**GLX1 Lactoylglutathione lyase GLX1 in Arabidopsis thaliana**

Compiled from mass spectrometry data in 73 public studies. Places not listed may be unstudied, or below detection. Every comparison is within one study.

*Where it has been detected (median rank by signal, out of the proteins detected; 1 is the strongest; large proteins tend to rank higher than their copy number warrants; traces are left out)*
* seed | no. 47 of 1400 (3 studies, 45 to 72)
* root | no. 130 of 4800 (7 studies, 20 to 460)
* cultured cells | no. 110 of 3500 (3 studies, 93 to 550)
* dry seed | no. 110 of 2800 (1 study)
* cell suspension culture | no. 180 of 4800 (1 study)
* leaf epidermis (Arabidopsis thaliana with Fusarium graminearum) | no. 240 of 3600 (1 study)
* leaf epidermis | no. 260 of 3700 (1 study)
* leaf trichomes | no. 180 of 940 (1 study)
* shoot | no. 440 of 4400 (5 studies, 120 to 700)
* seedling (Arabidopsis thaliana with Actinacidiphila cocklensis) | no. 320 of 2400 (1 study)
* seedling | no. 410 of 3800 (19 studies, middle half 240 to 490)
* seedling (Arabidopsis thaliana with Actinacidiphila bryophytorum) | no. 330 of 2400 (1 study)
* leaf | no. 340 of 2100 (17 studies, middle half 270 to 440)
* rosette | no. 480 of 3800 (3 studies, 180 to 710)
* whole plant | no. 560 of 4600 (5 studies, 180 to 1500)
* mature pollen | no. 800 of 3700 (1 study)

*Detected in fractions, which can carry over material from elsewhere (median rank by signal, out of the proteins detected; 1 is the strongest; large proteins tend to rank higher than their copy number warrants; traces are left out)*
* seed, monosomes | no. 140 of 6300 (1 study)
* hypocotyl, cytosol | no. 110 of 2900 (1 study)
* leaf apoplast, apoplastic fluid (Arabidopsis thaliana with Albugo laibachii) | no. 100 of 2000 (1 study)
* cell suspension culture, soluble fraction | no. 210 of 6000 (1 study)
* leaf, soluble fraction | no. 130 of 2000 (2 studies, 82 to 180)
* seed, polysomes | no. 220 of 5300 (1 study)
* leaf apoplast, apoplastic fluid (Arabidopsis thaliana with Albugo candida) | no. 140 of 2000 (1 study)
* leaf, apoplastic fluid | no. 140 of 1300 (1 study)
* leaf apoplast, apoplastic fluid | no. 160 of 1400 (2 studies, 110 to 200)
* rosette, apoplast | no. 190 of 820 (1 study)
* leaf, membranes | no. 530 of 2600 (1 study)
* cotyledon, soluble fraction | no. 480 of 1800 (1 study)

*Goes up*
* seeds of Arabidopsis thaliana accession Cvi-0 vs seeds of Arabidopsis thaliana accession Col-0 | Cvi-0 vs Col-0, imbibed seeds, monosomal fraction | 5.5× (n=3)
* seeds of Arabidopsis thaliana accession Cvi-0 vs seeds of Arabidopsis thaliana accession Col-0 | Cvi-0 vs Col-0, imbibed seeds, polysomal fraction | 2.7× (n=3)
* seedlings of Arabidopsis thaliana Col-0 | 150 mM NaCl for 2 days vs untreated, in Col-0 | 1.9× (n=3)
* seedlings of Arabidopsis thaliana bes1-D mutant | 150 mM NaCl for 2 days vs untreated, in bes1-D | 3.6× (n=3)
* 6-day-old Arabidopsis thaliana Col-0 seedlings | lincomycin vs untreated, in Col-0 | 1.5× (n=3)
* Arabidopsis thaliana plants | nitrogen starvation vs control with nitrogen, in atg5 knockout | 1.6× (n=4)
* Arabidopsis thaliana plants | nitrogen starvation vs control with nitrogen, in atg7 knockout | 1.5× (n=4)

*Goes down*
* Arabidopsis thaliana suspension cell cultures | phosphate vs phosphate-starved | 1.7× (n=4)
* Arabidopsis thaliana suspension cell cultures | phosphite vs phosphate-starved | 1.7× (n=4)
* leaves of 28-day-old Arabidopsis thaliana plants | pNHP1 line vs wild type | 1.6× (n=3)
* leaves of 28-day-old Arabidopsis thaliana plants | pNHP2 line vs wild type | 1.6× (n=3)
* seeds of Arabidopsis thaliana Col-0 | 48 h vs 26 h after imbibition | 2.2× (n=3)

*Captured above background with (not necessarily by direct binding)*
* anti-GFP pull-downs from Arabidopsis thaliana seedlings | GFP-FREE1 pull-down vs GFP alone | quantified only in GFP-FREE1 (n=3)
* streptavidin pull-downs from biotin-treated rhm1-1 mutant seedlings expressing TurboID-YFP-LTI6b vs streptavidin pull-downs from biotin-treated rhm1-1 mutant seedlings without TurboID construct | TurboID-YFP-LTI6b pull-down vs untagged rhm1-1 background | 3.4× (n=3)
* streptavidin pull-downs from biotin-treated Arabidopsis thaliana seedlings expressing TurboID fusions | ACINUS ΔRSB-TurboID pull-down vs YFP-TurboID control | quantified only in ACINUS ΔRSB-TD (n=3)